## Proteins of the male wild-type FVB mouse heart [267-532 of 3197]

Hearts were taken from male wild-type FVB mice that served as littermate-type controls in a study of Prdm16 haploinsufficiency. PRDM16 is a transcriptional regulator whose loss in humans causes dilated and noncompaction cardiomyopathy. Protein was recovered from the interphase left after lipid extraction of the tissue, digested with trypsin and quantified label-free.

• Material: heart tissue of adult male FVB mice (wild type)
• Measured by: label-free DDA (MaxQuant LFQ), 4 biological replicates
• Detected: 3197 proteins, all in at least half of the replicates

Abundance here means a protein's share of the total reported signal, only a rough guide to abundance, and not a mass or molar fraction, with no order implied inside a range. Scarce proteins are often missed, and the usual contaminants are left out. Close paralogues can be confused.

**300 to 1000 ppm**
• Ablim1 [Q8K4G5]
• Adprhl1 [Q8BGK2]
• Adss1 [P28650]
• Agl [F8VPN4]
• Ahsg [P29699]
• Ak3 [Q9WTP7]
• Aldh5a1 [Q8BWF0]
• Apoo [Q9DCZ4]
• Apool [Q78IK4]
• Atp5mg [Q9CPQ8]
• Auh [Q9JLZ3]
• Bag3 [Q9JLV1]
• Bckdha [P50136]
• Bckdhb [Q6P3A8]
• Bsg [P18572]
• C3 [P01027]
• Canx [P35564]
• Capzb [P47757]
• Cat [P24270]
• Cav1 [P49817]
• Cdh2 [P15116]
• Ces1d [Q8VCT4]
• Clybl [Q8R4N0]
• Cmya5 [Q70KF4]
• Col4a2 [P08122]
• Col6a2 [Q02788]
• Coq3 [Q8BMS4]
• Coq9 [Q8K1Z0]
• Cse1l [Q9ERK4]
• Ctnna1 [P26231]
• Ctsd [P18242]
• Dbt [P53395]
• Dhrs4 [Q99LB2]
• Dnm1l [Q8K1M6]
• Dpysl2 [O08553]
• Dysf [Q9ESD7]
• Eef1d [P57776]
• Ehd1 [Q9WVK4]
• Fga [E9PV24]
• Fgg [Q8VCM7]
• Fhl1 [P97447]
• Flna [Q8BTM8]
• Fn1 [P11276]
• Gdi2 [Q61598]
• Gfm1 [Q8K0D5]
• Gja1 [P23242]
• Glud1 [P26443]
• Gstk1 [Q9DCM2]
• Gsto1 [O09131]
• Gstp1/Gstp2 [P19157]
• Hibch [Q8QZS1]
• Hk1 [P17710]
• Hnrnpa2b1 [O88569]
• Hnrnpk [P61979]
• Hsd17b8 [P50171]
• Iars2 [Q8BIJ6]
• Kgd4 [Q9CQX8]
• Lama5 [Q61001]
• Letm1 [Q9Z2I0]
• Lonp1 [Q8CGK3]
• Lrpprc [Q6PB66]
• Macrod1 [Q922B1]
• Maob [Q8BW75]
• Mlip [Q5FW52]
• Mmut [P16332]
• Msn [P26041]
• Mtch2 [Q791V5]
• Mtnd4 [P03911]
• Mug1 [P28665]
• Myh9 [Q8VDD5]
• Myl1 [P05977]
• Myo1c [Q9WTI7]
• Ndufa4 [Q62425]
• Ndufa6 [Q9CQZ5]
• Ndufs7 [Q9DC70]
• Nrap [Q80XB4]
• Opa1 [P58281]
• Pdk1 [Q8BFP9]
• Pebp1 [P70296]
• Pgm5 [Q8BZF8]
• Plin4 [O88492]
• Pln [P61014]
• Ppa2 [Q91VM9]
• Pzp [Q61838]
• Rpl4 [Q9D8E6]
• Sccpdh [Q8R127]
• Scp2 [P32020]
• Speg [Q62407]
• Suclg2 [Q9Z2I8]
• Tgm2 [P21981]
• Timm13 [P62075]
• Tmod1 [P49813]
• Tns1 [E9Q0S6]
• Tuba4a [P68368]
• Uba1 [Q02053]
• Ube2n [P61089]
• Ugp2 [Q91ZJ5]
• Uqcrh [P99028]
• Vapb [Q9QY76]
• Ywhag [P61982]
• Ywhaz [P63101]
• Znf518a [B2RRF6]

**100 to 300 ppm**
• Abat [P61922]
• Acad8 [Q9D7B6]
• Acad9 [Q8JZN5]
• Actbl2 [Q8BFZ3]
• Actn1 [A1BN54]
• Adk [P55264]
• Afg3l2 [Q8JZQ2]
• Ak2 [Q9WTP6]
• Ak4 [Q9WUR9]
• Akr1b1 [P45376]
• Aldh4a1 [Q8CHT0]
• Ank2 [Q8C8R3]
• Anp32a [O35381]
• Apoa2 [P09813]
• Apoh [Q01339]
• Arhgap31 [A6X8Z5]
• Atad3a [Q925I1]
• Atp1a2 [Q6PIE5]
• Bphl [Q8R164]
• Calm3/Calm2/Calm1/… [P0DP28]
• Cand2 [Q6ZQ73]
• Cavin4 [A2AMM0]
• Cct2 [P80314]
• Cct3 [P80318]
• Cct5 [P80316]
• Cct6a [P80317]
• Cct8 [P42932]
• Cfl1 [P18760]
• Cfl2 [P45591]
• Cltc [Q68FD5]
• Col15a1 [O35206]
• Col4a1 [P02463]
• Col6a6 [Q8C6K9]
• Coq10a [A0A1W2P7G5]
• Coq6 [Q8R1S0]
• Csrp3 [P50462]
• Cyb5a [P56395]
• Dbi [P31786]
• Dsg2 [O55111]
• Eef1g [Q9D8N0]
• Eif4a1 [P60843]
• Eprs1 [Q8CGC7]
• Fah [P35505]
• Fahd1 [Q8R0F8]
• Fau [P62862]
• Fech [P22315]
• Fermt2 [Q8CIB5]
• Fgb [Q8K0E8]
• Flnb [Q80X90]
• Flot2 [Q60634]
• Ftl1 [P29391]
• Grhpr [Q91Z53]
• Gys1 [Q9Z1E4]
• H1-2 [P15864]
• H3-3a/H3-5/H3c2/… [P84244]
• Hhatl [Q9D1G3]
• Hint1 [P70349]
• Hint2 [Q9D0S9]
• Hmgb1 [P63158]
• Hnrnpm [Q9D0E1]
• Hpx [Q91X72]
• Hsd17b4 [P51660]
• Hsp90aa1 [P07901]
• Hsp90b1 [P08113]
• Hspa4 [Q61316]
• Hspb7 [P35385]
• Hspb8 [Q9JK92]
• Idh1 [O88844]
• Isoc2a [P85094]
• Itgb1 [P09055]
• Jph2 [Q9ET78]
• Kif5b [Q61768]
• Klhl41 [A2AUC9]
• Kpnb1 [P70168]
• Kyat3 [Q71RI9]
• Lap3 [Q9CPY7]
• Limch1 [Q3UH68]
• Lmnb1 [P14733]
• Lpl [P11152]
• Lum [P51885]
• Macroh2a1 [Q9QZQ8]
• Map4 [A0A0G2JFH2]
• Mccc1 [Q99MR8]
• Mccc2 [Q3ULD5]
• Me3 [Q8BMF3]
• Micos13 [Q8R404]
• Mif [P34884]
• Mlf2 [Q99KX1]
• Msrb2 [Q78J03]
• Myh11 [O08638]
• Myl6 [Q60605]
• Nceh1 [Q8BLF1]
• Ndufa2 [Q9CQ75]
• Ndufa3 [Q9CQ91]
• Ndufa7 [Q9Z1P6]
• Ndufb5 [Q9CQH3]
• Nexn [Q7TPW1]
• Ola1 [Q9CZ30]
• P4hb [P09103]
• Pabpc4 [Q91YZ8]
• Pacsin3 [Q99JB8]
• Park7 [Q99LX0]
• Pc [Q05920]
• Pcbp1 [P60335]
• Pdgfrb [P05622]
• Pdk2 [Q9JK42]
• Pdlim1 [O70400]
• Pfn1 [P62962]
• Pitrm1 [Q8K411]
• Plg [P20918]
• Plin3 [Q9DBG5]
• Ppif [Q99KR7]
• Ppme1 [Q8BVQ5]
• Ppp1cb [P62141]
• Ppp1r12b [Q8BG95]
• Prdx2 [Q61171]
• Psmd2 [Q8VDM4]
• Psme1 [P97371]
• Ptges2 [Q8BWM0]
• Ptpn11 [P35235]
• Qdpr [Q8BVI4]
• Rac1/Rac2/Rac3 [P63001]
• Rhoa [Q9QUI0]
• Rnh1 [Q91VI7]
• Rpl13 [P47963]
• Rpl5 [P47962]
• Rpl6 [P47911]
• Rpl7 [P14148]
• Rplp0 [P14869]
• Rplp2 [P99027]
• Rps12 [P63323]
• Rps18 [P62270]
• Rps19 [Q9CZX8]
• Rps2 [P25444]
• Rps25 [P62852]
• Rps3a [P97351]
• Rps5 [P97461]
• Rps8 [P62242]
• Rpsa [P14206]
• Rtn4ip1 [Q924D0]
• Sdhc [Q9CZB0]
• Selenbp1/Selenbp2 [P17563]
• Serpinh1 [P19324]
• Sgca [P82350]
• Slc16a1 [P53986]
• Slmap [Q3URD3]
• Smpx [Q9DC77]
• Smyd1 [P97443]
• Spr [Q64105]
• Spta1 [P08032]
• Sptb [P15508]
• Stip1 [Q60864]
• Synpo2 [Q91YE8]
• Synpo2l [Q8BWB1]
• Tcap [O70548]
• Thop1 [Q8C1A5]
• Timm44 [O35857]
• Tm9sf2 [P58021]
• Tpt1 [P63028]
• Trap1 [Q9CQN1]
• Unc45b [Q8CGY6]
• Usp5 [P56399]
• Xdh [Q00519]
• Xirp1 [O70373]